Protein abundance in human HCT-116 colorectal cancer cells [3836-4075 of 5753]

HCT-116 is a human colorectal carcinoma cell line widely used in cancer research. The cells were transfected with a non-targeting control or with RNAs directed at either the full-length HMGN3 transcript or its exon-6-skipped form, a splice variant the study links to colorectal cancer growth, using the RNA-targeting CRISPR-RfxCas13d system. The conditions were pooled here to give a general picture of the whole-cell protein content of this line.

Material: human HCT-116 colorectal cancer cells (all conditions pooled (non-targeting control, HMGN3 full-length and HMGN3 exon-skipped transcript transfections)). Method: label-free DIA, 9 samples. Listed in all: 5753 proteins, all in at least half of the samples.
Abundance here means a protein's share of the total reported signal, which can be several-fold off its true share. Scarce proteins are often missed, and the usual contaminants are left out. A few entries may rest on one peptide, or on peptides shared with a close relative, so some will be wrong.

Polypeptide N-acetylgalactosaminyltransferase 2 (GALNT2) [Q10471]: 23 ppm; C2 domain-containing protein 5 (C2CD5) [Q86YS7]: 23 ppm; NBAS subunit of NRZ tethering complex (NBAS) [A2RRP1]: 23 ppm; Mediator of RNA polymerase II transcription subunit 16 (MED16) [Q9Y2X0]: 23 ppm; UPF0598 protein C8orf82 (C8orf82) [Q6P1X6]: 23 ppm; ADP-ribosylation factor-like protein 8A (ARL8A) [Q96BM9]: 23 ppm; Phosphatidylinositol transfer protein alpha isoform (PITPNA) [Q00169]: 23 ppm; Ubiquitin conjugation factor E4 A (UBE4A) [Q14139]: 23 ppm; 3'-5' RNA helicase YTHDC2 (YTHDC2) [Q9H6S0]: 23 ppm; Abasic site processing protein HMCES (HMCES) [Q96FZ2]: 23 ppm; Probable RNA-binding protein 19 (RBM19) [Q9Y4C8]: 23 ppm; Syntaxin-5 (STX5) [Q13190]: 23 ppm; Pre-mRNA-splicing factor SYF2 (SYF2) [O95926]: 23 ppm; 2-iminobutanoate/2-iminopropanoate deaminase (RIDA) [P52758]: 23 ppm; Transcriptional regulator protein Pur-beta (PURB) [Q96QR8]: 23 ppm; Rho guanine nucleotide exchange factor 10 (ARHGEF10) [O15013]: 23 ppm; Autophagy protein 5 (ATG5) [Q9H1Y0]: 23 ppm; DNA repair protein complementing XP-C cells (XPC) [Q01831]: 23 ppm; Nonsense-mediated mRNA decay factor SMG8 (SMG8) [Q8ND04]: 23 ppm; Galectin-8 (LGALS8) [O00214]: 23 ppm; Golgin subfamily A member 4 (GOLGA4) [Q13439]: 22 ppm; mRNA-capping enzyme (RNGTT) [O60942]: 22 ppm; Mediator of RNA polymerase II transcription subunit 30 (MED30) [Q96HR3]: 22 ppm; Sterile alpha motif domain-containing protein 1 (SAMD1) [Q6SPF0]: 22 ppm.
RNA-binding protein 27 (RBM27) [Q9P2N5]: 22 ppm; Small glutamine-rich tetratricopeptide repeat-containing protein beta (SGTB) [Q96EQ0]: 22 ppm; 5-aminolevulinate synthase, non-specific, mitochondrial (ALAS1) [P13196]: 22 ppm; Zinc finger HIT domain-containing protein 2 (ZNHIT2) [Q9UHR6]: 22 ppm; Polyhomeotic-like protein 3 (PHC3) [Q8NDX5]: 22 ppm; Polycomb protein SUZ12 (SUZ12) [Q15022]: 22 ppm; Transmembrane protein 177 (TMEM177) [Q53S58]: 22 ppm; Beta/gamma crystallin domain-containing protein 1 (CRYBG1) [Q9Y4K1]: 22 ppm; Stromal interaction molecule 1 (STIM1) [Q13586]: 22 ppm; Regulator of nonsense transcripts 3B (UPF3B) [Q9BZI7]: 22 ppm; MORF4 family-associated protein 1 (MRFAP1) [Q9Y605]: 22 ppm; Smoothelin (SMTN) [P53814]: 22 ppm; Protein Hook homolog 1 (HOOK1) [Q9UJC3]: 22 ppm; TOM1-like protein 1 (TOM1L1) [O75674]: 22 ppm; Cytosolic endo-beta-N-acetylglucosaminidase (ENGASE) [Q8NFI3]: 22 ppm; Nuclear valosin-containing protein-like (NVL) [O15381]: 22 ppm; Phospholipid scramblase 3 (PLSCR3) [Q9NRY6]: 22 ppm; Glucose 1,6-bisphosphate synthase (PGM2L1) [Q6PCE3]: 22 ppm; tRNA (guanine(27)-N(2))-dimethyltransferase (TRMT1L) [Q7Z2T5]: 22 ppm; Non-structural maintenance of chromosomes element 4 homolog A (NSMCE4A) [Q9NXX6]: 22 ppm; Amyloid beta precursor like protein 2 (APLP2) [Q06481]: 22 ppm; ER membrane protein complex subunit 8 (EMC8) [O43402]: 22 ppm; Large ribosomal subunit protein mL51 (MRPL51) [Q4U2R6]: 22 ppm; Protein C10 (C12orf57) [Q99622]: 22 ppm.
Translocon-associated protein subunit delta (SSR4) [P51571]: 22 ppm; Protein HID1 (HID1) [Q8IV36]: 22 ppm; Synaptosomal-associated protein 25 (SNAP25) [P60880]: 22 ppm; Ceramide synthase 6 (CERS6) [Q6ZMG9]: 22 ppm; Pre-rRNA-processing protein TSR2 homolog (TSR2) [Q969E8]: 22 ppm; Translocating chain-associated membrane protein 1 (TRAM1) [Q15629]: 22 ppm; Protein PAT1 homolog 1 (PATL1) [Q86TB9]: 22 ppm; Pre-mRNA-processing factor 17 (CDC40) [O60508]: 22 ppm; Ganglioside-induced differentiation-associated protein 1 (GDAP1) [Q8TB36]: 22 ppm; Mitochondrial mRNA pseudouridine synthase RPUSD3 (RPUSD3) [Q6P087]: 22 ppm; Protein LTV1 homolog (LTV1) [Q96GA3]: 22 ppm; DNA-directed RNA polymerase III subunit RPC6 (POLR3F) [Q9H1D9]: 22 ppm; Nucleus accumbens-associated protein 1 (NACC1) [Q96RE7]: 22 ppm; Alanine aminotransferase 2 (GPT2) [Q8TD30]: 22 ppm; Protein YIPF5 (YIPF5) [Q969M3]: 22 ppm; RING-type E3 ubiquitin-protein ligase PPIL2 (PPIL2) [Q13356]: 22 ppm; Gamma-aminobutyric acid receptor-associated protein (GABARAP) [O95166]: 22 ppm; Desmocollin-2 (DSC2) [Q02487]: 22 ppm; Signal transducer and activator of transcription 3 (STAT3) [P40763]: 22 ppm; S-adenosylhomocysteine hydrolase-like protein 1 (AHCYL1) [O43865]: 22 ppm; Mitotic deacetylase-associated SANT domain protein (MIDEAS) [Q6PJG2]: 22 ppm; Midkine (MDK) [P21741]: 22 ppm; DnaJ homolog subfamily C member 1 (DNAJC1) [Q96KC8]: 22 ppm; S1 RNA-binding domain-containing protein 1 (SRBD1) [Q8N5C6]: 22 ppm.
Exocyst complex component 1 (EXOC1) [Q9NV70]: 22 ppm; NADH dehydrogenase [ubiquinone] iron-sulfur protein 4, mitochondrial (NDUFS4) [O43181]: 22 ppm; A-kinase anchor protein 1, mitochondrial (AKAP1) [Q92667]: 22 ppm; Peptidyl-prolyl cis-trans isomerase NIMA-interacting 4 (PIN4) [Q9Y237]: 22 ppm; Exocyst complex component 8 (EXOC8) [Q8IYI6]: 22 ppm; Eukaryotic translation initiation factor 4E transporter (EIF4ENIF1) [Q9NRA8]: 22 ppm; THO complex subunit 7 (THOC7) [Q6I9Y2]: 22 ppm; Disco-interacting protein 2 homolog B (DIP2B) [Q9P265]: 22 ppm; Kinesin-like protein KIF20A (KIF20A) [O95235]: 22 ppm; Protein SYS1 homolog (SYS1) [Q8N2H4]: 22 ppm; Lipid scramblase CLPTM1L (CLPTM1L) [Q96KA5]: 22 ppm; Nucleolar protein 9 (NOP9) [Q86U38]: 22 ppm; Gamma-tubulin complex component 4 (TUBGCP4) [Q9UGJ1]: 22 ppm; Zinc finger protein 385A (ZNF385A) [Q96PM9]: 22 ppm; SH2/SH3 adapter protein NCK1 (NCK1) [P16333]: 22 ppm; Regulation of nuclear pre-mRNA domain-containing protein 2 (RPRD2) [Q5VT52]: 22 ppm; Serine/threonine-protein kinase Chk1 (CHEK1) [O14757]: 22 ppm; Kinase D-interacting substrate of 220 kDa (KIDINS220) [Q9ULH0]: 22 ppm; Capping protein-inhibiting regulator of actin dynamics (CRACD) [Q6ZU35]: 22 ppm; tRNA (guanine(6)-N(2))-methyltransferase THUMP3 (THUMPD3) [Q9BV44]: 22 ppm; Serine/threonine-protein phosphatase 4 regulatory subunit 3B (PPP4R3B) [Q5MIZ7]: 22 ppm; Probable helicase senataxin (SETX) [Q7Z333]: 21 ppm; SWI/SNF-related matrix-associated actin-dependent regulator of chromatin subfamily A containing DEAD/H box 1 (SMARCAD1) [Q9H4L7]: 21 ppm; Rho guanine nucleotide exchange factor 7 (ARHGEF7) [Q14155]: 21 ppm.
GRIP1-associated protein 1 (GRIPAP1) [Q4V328]: 21 ppm; Histone-lysine N-methyltransferase SETD2 (SETD2) [Q9BYW2]: 21 ppm; Nonsense-mediated mRNA decay factor SMG9 (SMG9) [Q9H0W8]: 21 ppm; Microtubule nucleation factor SSNA1 (SSNA1) [O43805]: 21 ppm; Magnesium transporter MRS2 homolog, mitochondrial (MRS2) [Q9HD23]: 21 ppm; SOSS complex subunit C (INIP) [Q9NRY2]: 21 ppm; mRNA export factor GLE1 (GLE1) [Q53GS7]: 21 ppm; Transmembrane 9 superfamily member 1 (TM9SF1) [O15321]: 21 ppm; Myc box-dependent-interacting protein 1 (BIN1) [O00499]: 21 ppm; Large ribosomal subunit protein bL35m (MRPL35) [Q9NZE8]: 21 ppm; Mitochondrial thiamine pyrophosphate carrier (SLC25A19) [Q9HC21]: 21 ppm; Origin recognition complex subunit 2 (ORC2) [Q13416]: 21 ppm; tRNA-splicing endonuclease subunit Sen2 (TSEN2) [Q8NCE0]: 21 ppm; Pleckstrin homology domain-containing family G member 3 (PLEKHG3) [A1L390]: 21 ppm; Importin-8 (IPO8) [O15397]: 21 ppm; UbiA prenyltransferase domain-containing protein 1 (UBIAD1) [Q9Y5Z9]: 21 ppm; Mechanosensitive cation channel TMEM63B (TMEM63B) [Q5T3F8]: 21 ppm; RNA polymerase II elongation factor ELL (ELL) [P55199]: 21 ppm; BLOC-2 complex member HPS6 (HPS6) [Q86YV9]: 21 ppm; Paladin (PALD1) [Q9ULE6]: 21 ppm; DNA excision repair protein ERCC-6-like (ERCC6L) [Q2NKX8]: 21 ppm; Collagen alpha-1(VI) chain (COL6A1) [P12109]: 21 ppm; E3 ubiquitin-protein ligase TRIM4 (TRIM4) [Q9C037]: 21 ppm; Epidermal growth factor receptor kinase substrate 8-like protein 1 (EPS8L1) [Q8TE68]: 21 ppm.
ATPase PAAT (PAAT) [Q9H8K7]: 21 ppm; Mitochondrial chaperone BCS1 (BCS1L) [Q9Y276]: 21 ppm; E3 ubiquitin-protein ligase TRIM56 (TRIM56) [Q9BRZ2]: 21 ppm; Origin recognition complex subunit 3 (ORC3) [Q9UBD5]: 21 ppm; DNA-directed RNA polymerase III subunit RPC4 (POLR3D) [P05423]: 21 ppm; 1-acyl-sn-glycerol-3-phosphate acyltransferase alpha (AGPAT1) [Q99943]: 21 ppm; Probable ATP-dependent RNA helicase DHX35 (DHX35) [Q9H5Z1]: 21 ppm; ELMO domain-containing protein 2 (ELMOD2) [Q8IZ81]: 21 ppm; 2-hydroxyacyl-CoA lyase 1 (HACL1) [Q9UJ83]: 21 ppm; Dystonin (DST) [Q03001]: 21 ppm; BET1-like protein (BET1L) [Q9NYM9]: 21 ppm; Ephrin-B1 (EFNB1) [P98172]: 21 ppm; Leucine-rich repeat transmembrane protein CCDC168 (CCDC168) [Q8NDH2]: 21 ppm; TOM1-like protein 2 (TOM1L2) [Q6ZVM7]: 21 ppm; Trafficking protein particle complex subunit 6B (TRAPPC6B) [Q86SZ2]: 21 ppm; Protein Hook homolog 3 (HOOK3) [Q86VS8]: 21 ppm; Arrestin domain-containing protein 1 (ARRDC1) [Q8N5I2]: 21 ppm; Dynein light chain 2, cytoplasmic (DYNLL2) [Q96FJ2]: 21 ppm; E3 ubiquitin-protein ligase HERC2 (HERC2) [O95714]: 21 ppm; Vesicle transport through interaction with t-SNAREs homolog 1B (VTI1B) [Q9UEU0]: 21 ppm; Sodium-dependent phosphate transporter 1 (SLC20A1) [Q8WUM9]: 21 ppm; AP-1 complex subunit mu-2 (AP1M2) [Q9Y6Q5]: 21 ppm; WAS/WASL-interacting protein family member 2 (WIPF2) [Q8TF74]: 21 ppm; ADP-ribosylation factor-binding protein GGA2 (GGA2) [Q9UJY4]: 21 ppm.
Small VCP/p97-interacting protein (SVIP) [Q8NHG7]: 21 ppm; CTP synthase 2 (CTPS2) [Q9NRF8]: 21 ppm; Glucocorticoid modulatory element-binding protein 2 (GMEB2) [Q9UKD1]: 21 ppm; Suppressor APC domain-containing protein 2 (SAPCD2) [Q86UD0]: 21 ppm; Ribose-5-phosphate isomerase (RPIA) [P49247]: 21 ppm; Leucine-rich repeat-containing protein 1 (LRRC1) [Q9BTT6]: 21 ppm; cAMP-dependent protein kinase catalytic subunit beta (PRKACB) [P22694]: 21 ppm; DNA replication complex GINS protein SLD5 (GINS4) [Q9BRT9]: 21 ppm; Deoxycytidylate deaminase (DCTD) [P32321]: 21 ppm; Serine/threonine-protein kinase Nek9 (NEK9) [Q8TD19]: 21 ppm; ER membrane protein complex subunit 4 (EMC4) [Q5J8M3]: 21 ppm; HMG box transcription factor BBX (BBX) [Q8WY36]: 21 ppm; N-alpha-acetyltransferase 30 (NAA30) [Q147X3]: 21 ppm; General transcription factor IIH subunit 4 (GTF2H4) [Q92759]: 21 ppm; Cysteine and glycine-rich protein 2 (CSRP2) [Q16527]: 21 ppm; Transcriptional regulator ATRX (ATRX) [P46100]: 21 ppm; Mannose-6-phosphate isomerase (MPI) [P34949]: 21 ppm; Cell division cycle protein 16 homolog (CDC16) [Q13042]: 21 ppm; Mevalonate kinase (MVK) [Q03426]: 20 ppm; Coiled-coil domain-containing protein 127 (CCDC127) [Q96BQ5]: 20 ppm; Mannosyl-oligosaccharide 1,2-alpha-mannosidase IA (MAN1A1) [P33908]: 20 ppm; Epidermal growth factor receptor substrate 15 (EPS15) [P42566]: 20 ppm; DNA polymerase alpha subunit B (POLA2) [Q14181]: 20 ppm; F-actin-uncapping protein LRRC16A (CARMIL1) [Q5VZK9]: 20 ppm.
Phosphatidate cytidylyltransferase, mitochondrial (TAMM41) [Q96BW9]: 20 ppm; Poly [ADP-ribose] polymerase tankyrase-2 (TNKS2) [Q9H2K2]: 20 ppm; RNA polymerase II-associated protein 1 (RPAP1) [Q9BWH6]: 20 ppm; Protein phosphatase 1 regulatory subunit 16A (PPP1R16A) [Q96I34]: 20 ppm; Coiled-coil domain-containing protein 25 (CCDC25) [Q86WR0]: 20 ppm; Endoribonuclease LACTB2 (LACTB2) [Q53H82]: 20 ppm; Low-density lipoprotein receptor-related protein 8 (LRP8) [Q14114]: 20 ppm; Geranylgeranyl transferase type-1 subunit beta (PGGT1B) [P53609]: 20 ppm; Glycogen synthase kinase-3 alpha (GSK3A) [P49840]: 20 ppm; Sororin (CDCA5) [Q96FF9]: 20 ppm; Male-specific lethal 1 homolog (MSL1) [Q68DK7]: 20 ppm; Actin-related protein 8 (ACTR8) [Q9H981]: 20 ppm; Phosphatidylinositol 4-kinase alpha (PI4KA) [P42356]: 20 ppm; Dynein axonemal assembly factor 10 (DNAAF10) [Q96MX6]: 20 ppm; Uncharacterized protein C15orf39 (C15orf39) [Q6ZRI6]: 20 ppm; Calmodulin-regulated spectrin-associated protein 1 (CAMSAP1) [Q5T5Y3]: 20 ppm; TBC1 domain family member 22A (TBC1D22A) [Q8WUA7]: 20 ppm; Receptor expression-enhancing protein 4 (REEP4) [Q9H6H4]: 20 ppm; Pseudouridylate synthase TRUB2, mitochondrial (TRUB2) [O95900]: 20 ppm; Inositol polyphosphate 5-phosphatase OCRL (OCRL) [Q01968]: 20 ppm; Kinesin-like protein KIF1C (KIF1C) [O43896]: 20 ppm; Kinetochore-associated protein DSN1 homolog (DSN1) [Q9H410]: 20 ppm; High mobility group nucleosome-binding domain-containing protein 3 (HMGN3) [Q15651]: 20 ppm; Acyl-coenzyme A diphosphatase NUDT19 (NUDT19) [A8MXV4]: 20 ppm.
Protein phosphatase EYA3 (EYA3) [Q99504]: 20 ppm; Frataxin, mitochondrial (FXN) [Q16595]: 20 ppm; Proton-coupled zinc antiporter SLC30A9, mitochondrial (SLC30A9) [Q6PML9]: 20 ppm; Phosducin-like protein (PDCL) [Q13371]: 20 ppm; Serine/threonine-protein phosphatase 2A 56 kDa regulatory subunit epsilon isoform (PPP2R5E) [Q16537]: 20 ppm; Putative ATP-dependent RNA helicase DHX57 (DHX57) [Q6P158]: 20 ppm; Serine/threonine-protein kinase RIO1 (RIOK1) [Q9BRS2]: 20 ppm; General transcription and DNA repair factor IIH helicase subunit XPD (ERCC2) [P18074]: 20 ppm; E2F-associated phosphoprotein (EAPP) [Q56P03]: 20 ppm; Armadillo repeat-containing protein 6 (ARMC6) [Q6NXE6]: 20 ppm; Remodeling and spacing factor 1 (RSF1) [Q96T23]: 20 ppm; Sodium-dependent multivitamin transporter (SLC5A6) [Q9Y289]: 20 ppm; ATP-dependent RNA helicase DDX55 (DDX55) [Q8NHQ9]: 20 ppm; Active breakpoint cluster region-related protein (ABR) [Q12979]: 20 ppm; Zinc finger protein 24 (ZNF24) [P17028]: 20 ppm; Zinc finger protein 346 (ZNF346) [Q9UL40]: 20 ppm; Ribosyldihydronicotinamide dehydrogenase [quinone] (NQO2) [P16083]: 20 ppm; Zinc finger protein 593 (ZNF593) [O00488]: 20 ppm; Sialin (SLC17A5) [Q9NRA2]: 20 ppm; Transcription initiation factor TFIID subunit 8 (TAF8) [Q7Z7C8]: 20 ppm; Polynucleotide 5'-hydroxyl-kinase NOL9 (NOL9) [Q5SY16]: 20 ppm; Zinc finger C2HC domain-containing protein 1A (ZC2HC1A) [Q96GY0]: 20 ppm; Transcription termination factor 2 (TTF2) [Q9UNY4]: 20 ppm; Mitoferrin-2 (SLC25A28) [Q96A46]: 20 ppm.
RNA-binding protein Musashi homolog 2 (MSI2) [Q96DH6]: 20 ppm; Phospholipase ABHD3 (ABHD3) [Q8WU67]: 20 ppm; WW domain-binding protein 4 (WBP4) [O75554]: 20 ppm; Copine-2 (CPNE2) [Q96FN4]: 20 ppm; Phosphoinositide 3-kinase regulatory subunit 4 (PIK3R4) [Q99570]: 20 ppm; Glutamyl-tRNA(Gln) amidotransferase subunit A, mitochondrial (QRSL1) [Q9H0R6]: 20 ppm; Damage-control phosphatase ARMT1 (ARMT1) [Q9H993]: 20 ppm; Triple QxxK/R motif-containing protein (TRIQK) [Q629K1]: 20 ppm; Golgi SNAP receptor complex member 2 (GOSR2) [O14653]: 20 ppm; Metalloproteinase inhibitor 1 (TIMP1) [P01033]: 20 ppm; Secretory carrier-associated membrane protein 4 (SCAMP4) [Q969E2]: 20 ppm; Rho GTPase-activating protein 12 (ARHGAP12) [Q8IWW6]: 20 ppm; Charged multivesicular body protein 7 (CHMP7) [Q8WUX9]: 20 ppm; RNA-binding protein 6 (RBM6) [P78332]: 20 ppm; Conserved oligomeric Golgi complex subunit 6 (COG6) [Q9Y2V7]: 20 ppm; Dedicator of cytokinesis protein 5 (DOCK5) [Q9H7D0]: 20 ppm; Transmembrane emp24 domain-containing protein 1 (TMED1) [Q13445]: 20 ppm; Ubiquinone biosynthesis monooxygenase COQ6, mitochondrial (COQ6) [Q9Y2Z9]: 20 ppm; Bis(5'-adenosyl)-triphosphatase ENPP4 (ENPP4) [Q9Y6X5]: 20 ppm; E3 ubiquitin-protein ligase UBR1 (UBR1) [Q8IWV7]: 20 ppm; Laminin subunit gamma-2 (LAMC2) [Q13753]: 20 ppm; [Pyruvate dehydrogenase (acetyl-transferring)] kinase isozyme 3, mitochondrial (PDK3) [Q15120]: 20 ppm; Casein kinase II subunit alpha (CSNK2A1) [P68400]: 20 ppm; Nuclear autoantigen Sp-100 (SP100) [P23497]: 20 ppm.